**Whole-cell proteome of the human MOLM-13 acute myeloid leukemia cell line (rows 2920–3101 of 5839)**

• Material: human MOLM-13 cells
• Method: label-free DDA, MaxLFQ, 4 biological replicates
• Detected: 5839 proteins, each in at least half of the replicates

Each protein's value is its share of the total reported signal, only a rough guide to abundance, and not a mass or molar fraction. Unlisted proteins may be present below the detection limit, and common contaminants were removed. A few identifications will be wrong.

| rank | gene name | name | share (ppm) |
| --- | --- | --- | --- |
| 2920 | CLPTM1 | Putative lipid scramblase CLPTM1 | 33 |
| 2921 | PARP10 | Protein mono-ADP-ribosyltransferase PARP10 | 33 |
| 2922 | CASP2 | Caspase-2 | 33 |
| 2923 | STX12 | Syntaxin-12 | 33 |
| 2924 | TGOLN2 | Trans-Golgi network integral membrane protein 2 | 33 |
| 2925 | GCLC | Glutamate--cysteine ligase catalytic subunit | 33 |
| 2926 | F11R | Junctional adhesion molecule A | 33 |
| 2927 | WDR55 | WD repeat-containing protein 55 | 32 |
| 2928 | FTH1 | Ferritin heavy chain | 32 |
| 2929 | RRP8 | Ribosomal RNA-processing protein 8 | 32 |
| 2930 | STAU1 | Double-stranded RNA-binding protein Staufen homolog 1 | 32 |
| 2931 | MYO1C | Unconventional myosin-Ic | 32 |
| 2932 | MYH14 | Myosin-14 | 32 |
| 2933 | LANCL2 | LanC-like protein 2 | 32 |
| 2934 | KYAT3 | Kynurenine--oxoglutarate transaminase 3 | 32 |
| 2935 | RFT1 | Man(5)GlcNAc(2)-PP-dolichol translocation protein RFT1 | 32 |
| 2936 | POLR1G | DNA-directed RNA polymerase I subunit RPA34 | 32 |
| 2937 | HDDC2 | 5'-deoxynucleotidase HDDC2 | 32 |
| 2938 | GHDC | GH3 domain-containing protein | 32 |
| 2939 | TXNDC9 | Thioredoxin domain-containing protein 9 | 32 |
| 2940 | LEO1 | RNA polymerase-associated protein LEO1 | 32 |
| 2941 | CDC23 | Cell division cycle protein 23 homolog | 32 |
| 2942 | EIF4EBP1 | Eukaryotic translation initiation factor 4E-binding protein 1 | 32 |
| 2943 | PAN3 | PAN2-PAN3 deadenylation complex subunit PAN3 | 32 |
| 2944 | NCBP3 | Nuclear cap-binding protein subunit 3 | 32 |
| 2945 | TOR1B | Torsin-1B | 32 |
| 2946 | DHX37 | Probable ATP-dependent RNA helicase DHX37 | 32 |
| 2947 | TTC4 | Tetratricopeptide repeat protein 4 | 32 |
| 2948 | ICAM1 | Intercellular adhesion molecule 1 | 32 |
| 2949 | ZZEF1 | Zinc finger ZZ-type and EF-hand domain-containing protein 1 | 32 |
| 2950 | CXXC1 | CXXC-type zinc finger protein 1 | 32 |
| 2951 | RAB4A | Ras-related protein Rab-4A | 32 |
| 2952 | TNFAIP8L2 | Tumor necrosis factor alpha-induced protein 8-like protein 2 | 32 |
| 2953 | METTL3 | N(6)-adenosine-methyltransferase catalytic subunit METTL3 | 32 |
| 2954 | CCDC9 | Coiled-coil domain-containing protein 9 | 32 |
| 2955 | BRD2 | Bromodomain-containing protein 2 | 32 |
| 2956 | TOR1AIP2 | Torsin-1A-interacting protein 2 | 32 |
| 2957 | MCFD2 | Multiple coagulation factor deficiency protein 2 | 32 |
| 2958 | TRMT2A | tRNA (uracil-5-)-methyltransferase homolog A | 32 |
| 2959 | FNTB | Protein farnesyltransferase subunit beta | 32 |
| 2960 | PPP4C | Serine/threonine-protein phosphatase 4 catalytic subunit | 32 |
| 2961 | MTM1 | Myotubularin | 32 |
| 2962 | THOC7 | THO complex subunit 7 | 32 |
| 2963 | CREG1 | Protein CREG1 | 32 |
| 2964 | VAMP7 | Vesicle-associated membrane protein 7 | 32 |
| 2965 | TIMM8A | Mitochondrial import inner membrane translocase subunit Tim8 A | 32 |
| 2966 | DENND4A | C-myc promoter-binding protein | 32 |
| 2967 | GTF2B | Transcription initiation factor IIB | 32 |
| 2968 | SNAPIN | SNARE-associated protein Snapin | 32 |
| 2969 | COQ9 | Ubiquinone biosynthesis protein COQ9, mitochondrial | 32 |
| 2970 | TRIP4 | Activating signal cointegrator 1 | 32 |
| 2971 | BPTF | Nucleosome-remodeling factor subunit BPTF | 32 |
| 2972 | CD82 | CD82 antigen | 32 |
| 2973 | EIPR1 | EARP and GARP complex-interacting protein 1 | 32 |
| 2974 | ALG1 | Chitobiosyldiphosphodolichol beta-mannosyltransferase | 32 |
| 2975 | TLE3 | Transducin-like enhancer protein 3 | 32 |
| 2976 | CPVL | Probable serine carboxypeptidase CPVL | 32 |
| 2977 | MGST1 | Microsomal glutathione S-transferase 1 | 32 |
| 2978 | PRKAG1 | 5'-AMP-activated protein kinase subunit gamma-1 | 32 |
| 2979 | DHODH | Dihydroorotate dehydrogenase (quinone), mitochondrial | 32 |
| 2980 | CAMK2D | Calcium/calmodulin-dependent protein kinase type II subunit delta | 31 |
| 2981 | PCCB | Propionyl-CoA carboxylase beta chain, mitochondrial | 31 |
| 2982 | PFDN4 | Prefoldin subunit 4 | 31 |
| 2983 | EXOSC2 | Exosome complex component RRP4 | 31 |
| 2984 | CREBBP | CREB-binding protein | 31 |
| 2985 | SLC39A7 | Zinc transporter SLC39A7 | 31 |
| 2986 | ANKRD27 | Ankyrin repeat domain-containing protein 27 | 31 |
| 2987 | METTL13 | eEF1A lysine and N-terminal methyltransferase | 31 |
| 2988 | NECAP2 | Adaptin ear-binding coat-associated protein 2 | 31 |
| 2989 | PRIM1 | DNA primase small subunit | 31 |
| 2990 | LYST | Lysosomal-trafficking regulator | 31 |
| 2991 | CWC15 | Spliceosome-associated protein CWC15 homolog | 31 |
| 2992 | PPME1 | Protein phosphatase methylesterase 1 | 31 |
| 2993 | VPS33A | Vacuolar protein sorting-associated protein 33A | 31 |
| 2994 | HEATR5B | HEAT repeat-containing protein 5B | 31 |
| 2995 | CDC123 | Translation initiation factor eIF2 assembly protein | 31 |
| 2996 | FAHD2A | Oxaloacetate tautomerase FAHD2A, mitochondrial | 31 |
| 2997 | ARPP19 | cAMP-regulated phosphoprotein 19 | 31 |
| 2998 | MON2 | Protein MON2 homolog | 31 |
| 2999 | XPC | DNA repair protein complementing XP-C cells | 31 |
| 3000 | CD53 | Leukocyte surface antigen CD53 | 31 |
| 3001 | PITPNA | Phosphatidylinositol transfer protein alpha isoform | 31 |
| 3002 | GNPAT | Dihydroxyacetone phosphate acyltransferase | 31 |
| 3003 | TK1 | Thymidine kinase | 31 |
| 3004 | UFD1 | Ubiquitin recognition factor in ER-associated degradation protein 1 | 31 |
| 3005 | TMEM30A | Cell cycle control protein 50A | 31 |
| 3006 | INTS6 | Integrator complex subunit 6 | 31 |
| 3007 | REEP4 | Receptor expression-enhancing protein 4 | 31 |
| 3008 | MARK2 | Serine/threonine-protein kinase MARK2 | 31 |
| 3009 | RCN2 | Reticulocalbin-2 | 31 |
| 3010 | COA7 | Cytochrome c oxidase assembly factor 7 | 31 |
| 3011 | BAG1 | BAG family molecular chaperone regulator 1 | 31 |
| 3012 | RPIA | Ribose-5-phosphate isomerase | 31 |
| 3013 | KIFBP | KIF-binding protein | 31 |
| 3014 | NUDT19 | Acyl-coenzyme A diphosphatase NUDT19 | 31 |
| 3015 | POLA2 | DNA polymerase alpha subunit B | 31 |
| 3016 | RNF214 | RING finger protein 214 | 31 |
| 3017 | DNAJB6 | DnaJ homolog subfamily B member 6 | 31 |
| 3018 | LYPLAL1 | Lysophospholipase-like protein 1 | 31 |
| 3019 | PEF1 | Peflin | 31 |
| 3020 | ALAD | Delta-aminolevulinic acid dehydratase | 31 |
| 3021 | TTC27 | Tetratricopeptide repeat protein 27 | 31 |
| 3022 | PTPN2 | Tyrosine-protein phosphatase non-receptor type 2 | 31 |
| 3023 | ATP6V1D | V-type proton ATPase subunit D | 31 |
| 3024 | C19orf25 | UPF0449 protein C19orf25 | 31 |
| 3025 | PPM1B | Protein phosphatase 1B | 31 |
| 3026 | GMPPB | Mannose-1-phosphate guanylyltransferase catalytic subunit beta | 31 |
| 3027 | BUD31 | Protein BUD31 homolog | 30 |
| 3028 | ACSS1 | Acetyl-coenzyme A synthetase 2-like, mitochondrial | 30 |
| 3029 | ISOC2 | Isochorismatase domain-containing protein 2 | 30 |
| 3030 | BRI3BP | BRI3-binding protein | 30 |
| 3031 | VKORC1L1 | Vitamin K epoxide reductase complex subunit 1-like protein 1 | 30 |
| 3032 | ORC3 | Origin recognition complex subunit 3 | 30 |
| 3033 | POLR2J/POLR2J2/POLR2J3 | DNA-directed RNA polymerase II subunit RPB11-a | 30 |
| 3034 | ABCB7 | Iron-sulfur clusters transporter ABCB7, mitochondrial | 30 |
| 3035 | TBK1 | Serine/threonine-protein kinase TBK1 | 30 |
| 3036 | CRLF3 | Cytokine receptor-like factor 3 | 30 |
| 3037 | ARIH1 | E3 ubiquitin-protein ligase ARIH1 | 30 |
| 3038 | CCDC86 | Coiled-coil domain-containing protein 86 | 30 |
| 3039 | GGA1 | ADP-ribosylation factor-binding protein GGA1 | 30 |
| 3040 | SETX | Probable helicase senataxin | 30 |
| 3041 | LEMD3 | Inner nuclear membrane protein Man1 | 30 |
| 3042 | HNMT | Histamine N-methyltransferase | 30 |
| 3043 | RDH13 | Retinol dehydrogenase 13 | 30 |
| 3044 | DRG2 | Developmentally-regulated GTP-binding protein 2 | 30 |
| 3045 | FTL | Ferritin light chain | 30 |
| 3046 | CHMP4A | Charged multivesicular body protein 4a | 30 |
| 3047 | DNAJB12 | DnaJ homolog subfamily B member 12 | 30 |
| 3048 | CHAF1A | Chromatin assembly factor 1 subunit A | 30 |
| 3049 | TRMT5 | tRNA (guanine(37)-N(1))-methyltransferase | 30 |
| 3050 | XPO6 | Exportin-6 | 30 |
| 3051 | PTEN | Phosphatidylinositol 3,4,5-trisphosphate 3-phosphatase and dual-specificity protein phosphatase PTEN | 30 |
| 3052 | QRICH1 | Transcriptional regulator QRICH1 | 30 |
| 3053 | MSH3 | DNA mismatch repair protein Msh3 | 30 |
| 3054 | SHOC2 | Leucine-rich repeat protein SHOC-2 | 30 |
| 3055 | MCU | Calcium uniporter protein, mitochondrial | 30 |
| 3056 | RIC8A | Chaperone Ric-8A | 30 |
| 3057 | ASCC2 | Activating signal cointegrator 1 complex subunit 2 | 30 |
| 3058 | SERF2 | Small EDRK-rich factor 2 | 30 |
| 3059 | LCLAT1 | Lysocardiolipin acyltransferase 1 | 30 |
| 3060 | VAC14 | Protein VAC14 homolog | 30 |
| 3061 | RABEP2 | Rab GTPase-binding effector protein 2 | 30 |
| 3062 | BCKDHB | 2-oxoisovalerate dehydrogenase subunit beta, mitochondrial | 30 |
| 3063 | TRIP6 | Thyroid receptor-interacting protein 6 | 30 |
| 3064 | RUNX1 | Runt-related transcription factor 1 | 30 |
| 3065 | HEXIM1 | Protein HEXIM1 | 30 |
| 3066 | RHEB | GTP-binding protein Rheb | 30 |
| 3067 | BRPF1 | Peregrin | 29 |
| 3068 | QNG1 | Queuosine 5'-phosphate N-glycosylase/hydrolase | 29 |
| 3069 | ARID1B | AT-rich interactive domain-containing protein 1B | 29 |
| 3070 | RILPL2 | RILP-like protein 2 | 29 |
| 3071 | RRP15 | RRP15-like protein | 29 |
| 3072 | LRRFIP2 | Leucine-rich repeat flightless-interacting protein 2 | 29 |
| 3073 | WAC | WW domain-containing adapter protein with coiled-coil | 29 |
| 3074 | SMAD4 | Mothers against decapentaplegic homolog 4 | 29 |
| 3075 | FBXO22 | F-box only protein 22 | 29 |
| 3076 | IL1RAP | Interleukin-1 receptor accessory protein | 29 |
| 3077 | UPF3B | Regulator of nonsense transcripts 3B | 29 |
| 3078 | POLR3A | DNA-directed RNA polymerase III subunit RPC1 | 29 |
| 3079 | CDK2 | Cyclin-dependent kinase 2 | 29 |
| 3080 | TAP2 | Antigen peptide transporter 2 | 29 |
| 3081 | TBC1D9B | TBC1 domain family member 9B | 29 |
| 3082 | TXLNG | Gamma-taxilin | 29 |
| 3083 | CBX4 | E3 SUMO-protein ligase CBX4 | 29 |
| 3084 | MAEA | E3 ubiquitin-protein transferase MAEA | 29 |
| 3085 | BMI1 | Polycomb complex protein BMI-1 | 29 |
| 3086 | PIK3C3 | Phosphatidylinositol 3-kinase catalytic subunit type 3 | 29 |
| 3087 | MPP1 | 55 kDa erythrocyte membrane protein | 29 |
| 3088 | TMEM97 | Sigma intracellular receptor 2 | 29 |
| 3089 | SURF6 | Surfeit locus protein 6 | 29 |
| 3090 | KNTC1 | Kinetochore-associated protein 1 | 29 |
| 3091 | TACC3 | Transforming acidic coiled-coil-containing protein 3 | 29 |
| 3092 | ERI1 | 3'-5' exoribonuclease 1 | 29 |
| 3093 | TAP1 | Antigen peptide transporter 1 | 29 |
| 3094 | TOM1 | Target of Myb1 membrane trafficking protein | 29 |
| 3095 | BAG5 | BAG family molecular chaperone regulator 5 | 29 |
| 3096 | GTF3C2 | General transcription factor 3C polypeptide 2 | 29 |
| 3097 | CMAS | N-acylneuraminate cytidylyltransferase | 29 |
| 3098 | RNASE6 | Ribonuclease K6 | 29 |
| 3099 | RBKS | Ribokinase | 29 |
| 3100 | PNPLA6 | Patatin-like phospholipase domain-containing protein 6 | 29 |
| 3101 | XRN1 | 5'-3' exoribonuclease 1 | 29 |